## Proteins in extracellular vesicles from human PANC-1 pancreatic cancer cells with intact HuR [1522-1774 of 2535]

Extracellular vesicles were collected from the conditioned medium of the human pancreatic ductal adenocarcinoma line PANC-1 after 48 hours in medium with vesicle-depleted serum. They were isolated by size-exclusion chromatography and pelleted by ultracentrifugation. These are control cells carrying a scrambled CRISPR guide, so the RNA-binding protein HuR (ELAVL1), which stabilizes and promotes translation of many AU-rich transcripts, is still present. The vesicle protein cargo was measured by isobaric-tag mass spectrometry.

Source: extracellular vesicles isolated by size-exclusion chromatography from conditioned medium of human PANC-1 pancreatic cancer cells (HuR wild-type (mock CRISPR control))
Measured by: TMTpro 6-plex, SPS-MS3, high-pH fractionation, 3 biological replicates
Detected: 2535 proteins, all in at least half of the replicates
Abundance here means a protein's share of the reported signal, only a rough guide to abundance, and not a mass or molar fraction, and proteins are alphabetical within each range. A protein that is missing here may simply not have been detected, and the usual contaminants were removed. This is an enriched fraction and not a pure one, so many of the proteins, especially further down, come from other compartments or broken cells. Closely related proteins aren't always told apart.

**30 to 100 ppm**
Alpha- and gamma-adaptin-binding protein p34 (AAGAB) [Q6PD74] | usual location: cytoplasm and cytosol
Actin-binding LIM protein 1 (ABLIM1) [O14639] | usual location: cytoplasm and cytoskeleton
Arf-GAP with coiled-coil, ANK repeat and PH domain-containing protein 2 (ACAP2) [Q15057] | usual location: cell membrane and endosome membrane
Actin-like protein 6A (ACTL6A) [O96019] | usual location: nucleus
Adhesion G-protein coupled receptor G1 (ADGRG1) [Q9Y653] | usual location: cell membrane and secreted
Type-1 angiotensin II receptor-associated protein (AGTRAP) [Q6RW13] | usual location: endoplasmic reticulum and Golgi
Ferroptosis suppressor protein 1 (AIFM2) [Q9BRQ8] | usual location: lipid droplet and cell membrane
Aminoacyl tRNA synthase complex-interacting multifunctional protein 1 (AIMP1) [Q12904] | usual location: nucleus and cytoplasm
Aflatoxin B1 aldehyde reductase member 2 (AKR7A2) [O43488] | usual location: mitochondrion and Golgi
Aldehyde dehydrogenase family 3 member B1 (ALDH3B1) [P43353] | usual location: cell membrane
Alpha-aminoadipic semialdehyde dehydrogenase (ALDH7A1) [P49419] | usual location: cytoplasm and cytosol
Alkaline phosphatase, placental type (ALPP) [P05187] | usual location: cell membrane
Angiopoietin-1 (ANGPT1) [Q15389] | usual location: secreted
Rabankyrin-5 (ANKFY1) [Q9P2R3] | usual location: cytoplasm and endosome membrane
Ankyrin repeat domain-containing protein 50 (ANKRD50) [Q9ULJ7] | usual location: endosome
Brefeldin A-inhibited guanine nucleotide-exchange protein 1 (ARFGEF1) [Q9Y6D6] | usual location: cytoplasm and perinuclear region
Rho guanine nucleotide exchange factor 1 (ARHGEF1) [Q92888] | usual location: cytoplasm and membrane
ADP-ribosylation factor-like protein 1 (ARL1) [P40616] | usual location: Golgi and membrane
ADP-ribosylation factor-like protein 2 (ARL2) [P36404] | usual location: mitochondrion and cytoplasm
Arrestin domain-containing protein 1 (ARRDC1) [Q8N5I2] | usual location: cell membrane
Activating signal cointegrator 1 complex subunit 3 (ASCC3) [Q8N3C0] | usual location: nucleus and cytoplasm
Argininosuccinate lyase (ASL) [P04424]
Autophagy-related protein 9A (ATG9A) [Q7Z3C6] | usual location: preautophagosomal structure membrane and cytoplasmic vesicle
Atlastin-2 (ATL2) [Q8NHH9] | usual location: endoplasmic reticulum
ATP synthase F(1) complex subunit beta, mitochondrial (ATP5F1B) [P06576] | usual location: mitochondrion
V-type proton ATPase subunit B, brain isoform (ATP6V1B2) [P21281] | usual location: apical cell membrane and melanosome
V-type proton ATPase subunit H (ATP6V1H) [Q9UI12] | usual location: cytoplasmic vesicle and clathrin-coated vesicle membrane
Probable phospholipid-transporting ATPase IIB (ATP9B) [O43861] | usual location: Golgi
Aurora kinase B (AURKB) [Q96GD4] | usual location: nucleus and chromosome
Large proline-rich protein BAG6 (BAG6) [P46379] | usual location: cytoplasm and cytosol
BRCA2 and CDKN1A-interacting protein (BCCIP) [Q9P287] | usual location: nucleus and cytoplasm
Transcription factor BTF3 (BTF3) [P20290] | usual location: cytoplasm and nucleus
UPF0696 protein C11orf68 (C11orf68) [Q9H3H3]
Calcium-regulated heat-stable protein 1 (CARHSP1) [Q9Y2V2] | usual location: cytoplasm and p-body
Calpastatin (CAST) [P20810]
Core-binding factor subunit beta (CBFB) [Q13951] | usual location: nucleus
Coiled-coil and C2 domain-containing protein 1A (CC2D1A) [Q6P1N0] | usual location: cytoplasm and nucleus
G2/mitotic-specific cyclin-B1 (CCNB1) [P14635] | usual location: cytoplasm and nucleus
Cell surface hyaluronidase CEMIP2 (CEMIP2) [Q9UHN6] | usual location: cell membrane
Anamorsin (CIAPIN1) [Q6FI81] | usual location: cytoplasm and nucleus
Collagen alpha-1(X) chain (COL10A1) [Q03692] | usual location: secreted and extracellular space
Collagen alpha-1(V) chain (COL5A1) [P20908] | usual location: secreted and extracellular space
COP9 signalosome complex subunit 6 (COPS6) [Q7L5N1] | usual location: nucleus and cytoplasm
COP9 signalosome complex subunit 8 (COPS8) [Q99627] | usual location: cytoplasm and nucleus
Adapter molecule crk (CRK) [P46108] | usual location: cytoplasm and cell membrane
Tyrosine-protein kinase CSK (CSK) [P41240] | usual location: cytoplasm and cell membrane
Chondroitin sulfate proteoglycan 4 (CSPG4) [Q6UVK1] | usual location: cell membrane and apical cell membrane
Beta-catenin-like protein 1 (CTNNBL1) [Q8WYA6] | usual location: nucleus and cytoplasm
Cullin-2 (CUL2) [Q13617] | usual location: nucleus
Dynactin subunit 4 (DCTN4) [Q9UJW0] | usual location: cytoplasm and cytoskeleton
D-dopachrome decarboxylase (DDT) [P30046] | usual location: cytoplasm
DNA fragmentation factor subunit alpha (DFFA) [O00273] | usual location: cytoplasm
Putative pre-mRNA-splicing factor ATP-dependent RNA helicase DHX32 (DHX32) [Q7L7V1] | usual location: nucleus and mitochondrion
DnaJ homolog subfamily B member 4 (DNAJB4) [Q9UDY4] | usual location: cytoplasm and cell membrane
Dedicator of cytokinesis protein 1 (DOCK1) [Q14185] | usual location: cytoplasm and membrane
Dihydropyrimidinase (DPYS) [Q14117]
Delta(3,5)-Delta(2,4)-dienoyl-CoA isomerase, mitochondrial (ECH1) [Q13011] | usual location: mitochondrion and peroxisome
Proteasome adapter and scaffold protein ECM29 (ECPAS) [Q5VYK3] | usual location: endoplasmic reticulum and endosome
Enhancer of mRNA-decapping protein 4 (EDC4) [Q6P2E9] | usual location: cytoplasm and p-body
Interferon-induced, double-stranded RNA-activated protein kinase (EIF2AK2) [P19525] | usual location: cytoplasm and nucleus
Eukaryotic translation initiation factor 4H (EIF4H) [Q15056] | usual location: cytoplasm and perinuclear region
Protein ELFN1 (ELFN1) [P0C7U0] | usual location: membrane and cell projection
Extended synaptotagmin-2 (ESYT2) [A0FGR8] | usual location: cell membrane and endoplasmic reticulum
Oxaloacetate tautomerase FAHD2B, mitochondrial (FAHD2B) [Q6P2I3] | usual location: mitochondrion
FERM, ARHGEF and pleckstrin domain-containing protein 2 (FARP2) [O94887]
Phenylalanine--tRNA ligase alpha subunit (FARSA) [Q9Y285] | usual location: cytoplasm
Fructose-1,6-bisphosphatase 1 (FBP1) [P09467]
F-box only protein 2 (FBXO2) [Q9UK22] | usual location: cytoplasm and microsome membrane
F-box only protein 27 (FBXO27) [Q8NI29]
Fibroleukin (FGL2) [Q14314] | usual location: secreted
Forkhead-associated domain-containing protein 1 (FHAD1) [B1AJZ9] | usual location: cell projection and cilium
Formin-binding protein 1 (FNBP1) [Q96RU3] | usual location: cytoplasm and cytoskeleton
FERM domain-containing protein 8 (FRMD8) [Q9BZ67] | usual location: cytoplasm and cytosol
Frizzled-2 (FZD2) [Q14332] | usual location: membrane and cell membrane
Ras GTPase-activating protein-binding protein 1 (G3BP1) [Q13283] | usual location: cytoplasm and cytosol
Galactokinase (GALK1) [P51570]
N-acetylgalactosaminyltransferase 7 (GALNT7) [Q86SF2] | usual location: Golgi
GDP-L-fucose synthase (GFUS) [Q13630]
Golgi apparatus protein 1 (GLG1) [Q92896] | usual location: Golgi and cytoplasm
Golgi-associated plant pathogenesis-related protein 1 (GLIPR2) [Q9H4G4] | usual location: Golgi
Guanine nucleotide-binding protein G(i) subunit alpha-1 (GNAI1) [P63096] | usual location: nucleus and cytoplasm
Guanine nucleotide-binding protein subunit beta-4 (GNB4) [Q9HAV0]
Glucosamine 6-phosphate N-acetyltransferase (GNPNAT1) [Q96EK6] | usual location: Golgi and endosome membrane
General transcription factor II-I (GTF2I) [P78347] | usual location: cytoplasm and nucleus
PTB domain-containing engulfment adapter protein 1 (GULP1) [Q9UBP9] | usual location: cytoplasm
Histone H1.2 (H1-2) [P16403] | usual location: nucleus and chromosome
Histone H3.3 (H3-3A) [P84243] | usual location: nucleus and chromosome
Histone H3.1 (H3C1) [P68431] | usual location: nucleus and chromosome
HLA class I histocompatibility antigen, B alpha chain (HLA-B) [P01889] | usual location: cell membrane and endoplasmic reticulum
High mobility group protein HMG-I/HMG-Y (HMGA1) [P17096] | usual location: nucleus and chromosome
Heterogeneous nuclear ribonucleoprotein A/B (HNRNPAB) [Q99729] | usual location: nucleus and cytoplasm
Heterogeneous nuclear ribonucleoprotein H3 (HNRNPH3) [P31942] | usual location: nucleus
Heterochromatin protein 1-binding protein 3 (HP1BP3) [Q5SSJ5] | usual location: nucleus and chromosome
Estradiol 17-beta-dehydrogenase 11 (HSD17B11) [Q8NBQ5] | usual location: endoplasmic reticulum and lipid droplet
Interleukin-6 receptor subunit beta (IL6ST) [P40189] | usual location: cell membrane and secreted
Importin-4 (IPO4) [Q8TEX9] | usual location: cytoplasm and nucleus
Integrin alpha-1 (ITGA1) [P56199] | usual location: membrane
Integral membrane protein 2B (ITM2B) [Q9Y287] | usual location: Golgi and cell membrane
Lysine--tRNA ligase (KARS1) [Q15046] | usual location: cytoplasm and cytosol
Protein KHNYN (KHNYN) [O15037]
Kinesin-like protein KIF3A (KIF3A) [Q9Y496] | usual location: cytoplasm and cytoskeleton
Kinesin light chain 1 (KLC1) [Q07866] | usual location: cell projection and growth cone
Histone-lysine N-methyltransferase 2D (KMT2D) [O14686] | usual location: nucleus
Importin subunit alpha-4 (KPNA3) [O00505] | usual location: cytoplasm and nucleus
Endoribonuclease LACTB2 (LACTB2) [Q53H82] | usual location: mitochondrion
Laminin subunit gamma-2 (LAMC2) [Q13753] | usual location: secreted and extracellular space
LanC-like protein 2 (LANCL2) [Q9NS86] | usual location: nucleus and cytoplasm
Protein ERGIC-53 (LMAN1) [P49257] | usual location: endoplasmic reticulum and Golgi
Vesicular integral-membrane protein VIP36 (LMAN2) [Q12907] | usual location: endoplasmic reticulum and Golgi
Lamin-B1 (LMNB1) [P20700] | usual location: nucleus
Leucyl-cystinyl aminopeptidase (LNPEP) [Q9UIQ6] | usual location: cell membrane and secreted
Alpha-2-macroglobulin receptor-associated protein (LRPAP1) [P30533] | usual location: rough endoplasmic reticulum lumen and endoplasmic reticulum
Leucine-rich repeat-containing protein 47 (LRRC47) [Q8N1G4]
Leucine-rich repeat-containing protein 59 (LRRC59) [Q96AG4] | usual location: microsome membrane and endoplasmic reticulum
Limbic system-associated membrane protein (LSAMP) [Q13449] | usual location: cell membrane
Acyl-protein thioesterase 2 (LYPLA2) [O95372] | usual location: cytoplasm
Cation-dependent mannose-6-phosphate receptor (M6PR) [P20645] | usual location: lysosome
Melanoma-associated antigen D2 (MAGED2) [Q9UNF1]
Mannosyl-oligosaccharide 1,2-alpha-mannosidase IA (MAN1A1) [P33908] | usual location: Golgi
Dual specificity mitogen-activated protein kinase kinase 3 (MAP2K3) [P46734]
MARVEL domain-containing protein 1 (MARVELD1) [Q9BSK0] | usual location: cell membrane and cytoplasm
Matrin-3 (MATR3) [P43243] | usual location: nucleus
Cell surface glycoprotein MUC18 (MCAM) [P43121] | usual location: membrane
DNA replication licensing factor MCM2 (MCM2) [P49736] | usual location: nucleus and chromosome
Malate dehydrogenase, mitochondrial (MDH2) [P40926] | usual location: mitochondrion
Protein MEMO1 (MEMO1) [Q9Y316]
Meprin A subunit alpha (MEP1A) [Q16819] | usual location: membrane
C-type mannose receptor 2 (MRC2) [Q9UBG0] | usual location: membrane
Multivesicular body subunit 12B (MVB12B) [Q9H7P6] | usual location: endosome and late endosome membrane
Myeloid-derived growth factor (MYDGF) [Q969H8] | usual location: secreted and endoplasmic reticulum
MYG1 exonuclease (MYG1) [Q9HB07] | usual location: nucleus and nucleoplasm
Myopalladin (MYPN) [Q86TC9] | usual location: cytoplasm and nucleus
N-acetylneuraminate-9-phosphate synthase (NANS) [Q9NR45]
NAD(P)H-hydrate epimerase (NAXE) [Q8NCW5] | usual location: mitochondrion and secreted
Neurochondrin (NCDN) [Q9UBB6] | usual location: cytoplasm and cytosol
SH2/SH3 adapter protein NCK1 (NCK1) [P16333] | usual location: cytoplasm and endoplasmic reticulum
Neuronal calcium sensor 1 (NCS1) [P62166] | usual location: Golgi and postsynaptic density
Ubiquitin-like protein NEDD8 (NEDD8) [Q15843] | usual location: nucleus
Serine/threonine-protein kinase Nek7 (NEK7) [Q8TDX7] | usual location: nucleus and cytoplasm
Sialidase-3 (NEU3) [Q9UQ49] | usual location: cell membrane and membrane
60S ribosomal export protein NMD3 (NMD3) [Q96D46] | usual location: cytoplasm and nucleus
Nucleolar protein 58 (NOP58) [Q9Y2X3] | usual location: nucleus and nucleolus
Carboxyl-terminal PDZ ligand of neuronal nitric oxide synthase protein (NOS1AP) [O75052] | usual location: cell projection and filopodium
Nuclear receptor-binding protein (NRBP1) [Q9UHY1] | usual location: cytoplasm and cell cortex
5'-nucleotidase domain-containing protein 1 (NT5DC1) [Q5TFE4]
Oxidized purine nucleoside triphosphate hydrolase (NUDT1) [P36639] | usual location: cytoplasm and cytosol
Inositol polyphosphate 5-phosphatase OCRL (OCRL) [Q01968] | usual location: cytoplasmic vesicle and phagosome membrane
Protein O-GlcNAcase (OGA) [O60502] | usual location: nucleus and cytoplasm
Mimecan (OGN) [P20774] | usual location: secreted and extracellular space
Alpha-parvin (PARVA) [Q9NVD7] | usual location: cell junction and focal adhesion
Beta-parvin (PARVB) [Q9HBI1] | usual location: cell junction and focal adhesion
Protein PBDC1 (PBDC1) [Q9BVG4]
Ethanolamine-phosphate cytidylyltransferase (PCYT2) [Q99447]
Phosphoacetylglucosamine mutase (PGM3) [O95394]
Peptidyl-prolyl cis-trans isomerase NIMA-interacting 4 (PIN4) [Q9Y237] | usual location: nucleus and nucleolus
Plakophilin-4 (PKP4) [Q99569] | usual location: cell junction and desmosome
1-phosphatidylinositol 4,5-bisphosphate phosphodiesterase beta-3 (PLCB3) [Q01970] | usual location: cytoplasm and membrane
Multifunctional procollagen lysine hydroxylase and glycosyltransferase LH3 (PLOD3) [O60568] | usual location: rough endoplasmic reticulum and endoplasmic reticulum
Phosphomevalonate kinase (PMVK) [Q15126] | usual location: cytoplasm and cytosol
Amidophosphoribosyltransferase (PPAT) [Q06203]
Protein phosphatase methylesterase 1 (PPME1) [Q9Y570]
Protein phosphatase 1 regulatory subunit 7 (PPP1R7) [Q15435] | usual location: nucleus
Serine/threonine-protein phosphatase 2A 56 kDa regulatory subunit delta isoform (PPP2R5D) [Q14738] | usual location: cytoplasm and nucleus
cAMP-dependent protein kinase catalytic subunit beta (PRKACB) [P22694] | usual location: cytoplasm and cell membrane
Proteasome subunit beta type-6 (PSMB6) [P28072] | usual location: cytoplasm and nucleus
Proteasome subunit beta type-7 (PSMB7) [Q99436] | usual location: cytoplasm and nucleus
26S proteasome non-ATPase regulatory subunit 10 (PSMD10) [O75832] | usual location: cytoplasm and nucleus
Polypyrimidine tract-binding protein 1 (PTBP1) [P26599] | usual location: nucleus
Serine/threonine-protein phosphatase 2A activator (PTPA) [Q15257] | usual location: cytoplasm and nucleus
Receptor-type tyrosine-protein phosphatase zeta (PTPRZ1) [P23471] | usual location: cell membrane and secreted
Ras-related protein Rab-11A (RAB11A) [P62491] | usual location: cell membrane and endosome membrane
Ras-related protein Rab-3D (RAB3D) [O95716] | usual location: cell membrane
Rab3 GTPase-activating protein non-catalytic subunit (RAB3GAP2) [Q9H2M9] | usual location: cytoplasm and endoplasmic reticulum
Ras-related protein Rap-2a (RAP2A) [P10114] | usual location: midbody and cell projection
Ras-associated and pleckstrin homology domains-containing protein 1 (RAPH1) [Q70E73] | usual location: cell membrane and cell projection
RNA-binding protein 39 (RBM39) [Q14498] | usual location: nucleus
Protein RCC2 (RCC2) [Q9P258] | usual location: nucleus and nucleolus
ATP-dependent DNA helicase Q1 (RECQL) [P46063] | usual location: nucleus
Rho-related GTP-binding protein RhoB (RHOB) [P62745] | usual location: late endosome membrane and cell membrane
Replication protein A 70 kDa DNA-binding subunit (RPA1) [P27694] | usual location: nucleus and pml body
Large ribosomal subunit protein eL22 (RPL22) [P35268] | usual location: cytoplasm
Large ribosomal subunit protein eL30 (RPL30) [P62888] | usual location: cytoplasm
Large ribosomal subunit protein eL38 (RPL38) [P63173] | usual location: cytoplasm
Small ribosomal subunit protein eS24 (RPS24) [P62847] | usual location: cytoplasm and nucleus
Ribosomal protein S6 kinase alpha-3 (RPS6KA3) [P51812] | usual location: nucleus and cytoplasm
Ribosomal L1 domain-containing protein 1 (RSL1D1) [O76021] | usual location: nucleus and nucleolus
RING finger and SPRY domain-containing protein 1 (RSPRY1) [Q96DX4] | usual location: secreted
Protein S100-A9 (S100A9) [P06702] | usual location: secreted and cytoplasm
Phosphatidylinositol-3-phosphatase SAC1 (SACM1L) [Q9NTJ5] | usual location: endoplasmic reticulum and Golgi
Small COPII coat GTPase SAR1A (SAR1A) [Q9NR31] | usual location: endoplasmic reticulum and Golgi
Sec1 family domain-containing protein 1 (SCFD1) [Q8WVM8] | usual location: cytoplasm and endoplasmic reticulum
Sodium channel protein type 4 subunit alpha (SCN4A) [P35499] | usual location: cell membrane
Sterol carrier protein 2 (SCP2) [P22307] | usual location: peroxisome and cytoplasm
Protein SEC13 homolog (SEC13) [P55735] | usual location: cytoplasmic vesicle and copii-coated vesicle membrane
Protein transport protein Sec61 subunit alpha isoform 1 (SEC61A1) [P61619] | usual location: endoplasmic reticulum
Semaphorin-4C (SEMA4C) [Q9C0C4] | usual location: postsynaptic density membrane and cytoplasmic vesicle
Septin-8 (SEPTIN8) [Q92599] | usual location: cytoplasm and cytoskeleton
Serine incorporator 1 (SERINC1) [Q9NRX5] | usual location: endoplasmic reticulum
Pigment epithelium-derived factor (SERPINF1) [P36955] | usual location: secreted and melanosome
Small glutamine-rich tetratricopeptide repeat-containing protein alpha (SGTA) [O43765] | usual location: cytoplasm and nucleus
SHC SH2 domain-binding protein 1 (SHCBP1) [Q8NEM2] | usual location: midbody and cytoplasm
Serine hydroxymethyltransferase, cytosolic (SHMT1) [P34896] | usual location: cytoplasm
Shootin-1 (SHTN1) [A0MZ66] | usual location: perikaryon and cell projection
Superkiller complex protein 2 (SKIC2) [Q15477] | usual location: nucleus and cytoplasm
Superkiller complex protein 3 (SKIC3) [Q6PGP7] | usual location: cytoplasm and nucleus
Sialin (SLC17A5) [Q9NRA2] | usual location: basolateral cell membrane and cytoplasmic vesicle
Solute carrier family 4 member 11 (SLC4A11) [Q8NBS3] | usual location: cell membrane and basolateral cell membrane
Mothers against decapentaplegic homolog 3 (SMAD3) [P84022] | usual location: cytoplasm and nucleus
Structural maintenance of chromosomes protein 3 (SMC3) [Q9UQE7] | usual location: nucleus and chromosome
Synaptosomal-associated protein 29 (SNAP29) [O95721] | usual location: cytoplasm and Golgi
Small nuclear ribonucleoprotein Sm D2 (SNRPD2) [P62316] | usual location: cytoplasm and cytosol
Sorbitol dehydrogenase (SORD) [Q00796] | usual location: mitochondrion and cell projection
Signal peptidase complex subunit 2 (SPCS2) [Q15005] | usual location: endoplasmic reticulum
Signal recognition particle subunit SRP68 (SRP68) [Q9UHB9] | usual location: cytoplasm and nucleus
Serine/arginine-rich splicing factor 1 (SRSF1) [Q07955] | usual location: cytoplasm and nucleus
Serine/arginine-rich splicing factor 4 (SRSF4) [Q08170] | usual location: nucleus
Signal transducing adapter molecule 2 (STAM2) [O75886] | usual location: cytoplasm and early endosome membrane
Serine/threonine-protein kinase 4 (STK4) [Q13043] | usual location: cytoplasm and nucleus
FACT complex subunit SPT16 (SUPT16H) [Q9Y5B9] | usual location: nucleus and chromosome
TAR DNA-binding protein 43 (TARDBP) [Q13148] | usual location: nucleus and cytoplasm
Tubulin-specific chaperone E (TBCE) [Q15813] | usual location: cytoplasm and cytoskeleton
Serine/threonine-protein kinase TBK1 (TBK1) [Q9UHD2] | usual location: cytoplasm
V-type proton ATPase 116 kDa subunit a 3 (TCIRG1) [Q13488] | usual location: membrane
Nucleolysin TIAR (TIAL1) [Q01085] | usual location: nucleus and cytoplasm
Metalloproteinase inhibitor 3 (TIMP3) [P35625] | usual location: secreted and extracellular space
Transmembrane emp24 domain-containing protein 4 (TMED4) [Q7Z7H5] | usual location: endoplasmic reticulum
Transmembrane protein 106B (TMEM106B) [Q9NUM4] | usual location: late endosome membrane and lysosome
Transmembrane protein 33 (TMEM33) [P57088] | usual location: endoplasmic reticulum and melanosome
Transmembrane protein 43 (TMEM43) [Q9BTV4] | usual location: endoplasmic reticulum and nucleus
TOM1-like protein 1 (TOM1L1) [O75674] | usual location: Golgi and endosome membrane
Trafficking protein particle complex subunit 3 (TRAPPC3) [O43617] | usual location: Golgi and endoplasmic reticulum
Cdc42-interacting protein 4 (TRIP10) [Q15642] | usual location: cytoplasm and cytoskeleton
Tubulin alpha-1A chain (TUBA1A) [Q71U36] | usual location: cytoplasm and cytoskeleton
Tubulin beta-2A chain (TUBB2A) [Q13885] | usual location: cytoplasm and cytoskeleton
Twinfilin-2 (TWF2) [Q6IBS0] | usual location: cytoplasm and cytoskeleton
Alpha-taxilin (TXLNA) [P40222]
Thioredoxin domain-containing protein 5 (TXNDC5) [Q8NBS9] | usual location: endoplasmic reticulum
Thioredoxin-like protein 1 (TXNL1) [O43396] | usual location: cytoplasm and nucleus
Non-receptor tyrosine-protein kinase TYK2 (TYK2) [P29597]
Ubiquitin-like modifier-activating enzyme 5 (UBA5) [Q9GZZ9] | usual location: cytoplasm and nucleus
Ubiquitin-conjugating enzyme E2 S (UBE2S) [Q16763]
Ubiquitin-conjugating enzyme E2 Z (UBE2Z) [Q9H832] | usual location: cytoplasm and nucleus
Urocanate hydratase (UROC1) [Q96N76]
Ubiquitin carboxyl-terminal hydrolase 47 (USP47) [Q96K76] | usual location: cytoplasm
Non-selective voltage-gated ion channel VDAC2 (VDAC2) [P45880] | usual location: mitochondrion and membrane
VPS35 endosomal protein-sorting factor-like (VPS35L) [Q7Z3J2] | usual location: membrane and endosome
Methylosome protein WDR77 (WDR77) [Q9BQA1] | usual location: nucleus and cytoplasm
Exportin-5 (XPO5) [Q9HAV4] | usual location: nucleus and cytoplasm
Exportin-7 (XPO7) [Q9UIA9] | usual location: cytoplasm and nucleus
Solute carrier family 53 member 1 (XPR1) [Q9UBH6] | usual location: cell membrane
Protein YIPF5 (YIPF5) [Q969M3] | usual location: endoplasmic reticulum and Golgi
Centromere/kinetochore protein zw10 homolog (ZW10) [O43264] | usual location: cytoplasm and endoplasmic reticulum
Zinc finger ZZ-type and EF-hand domain-containing protein 1 (ZZEF1) [O43149]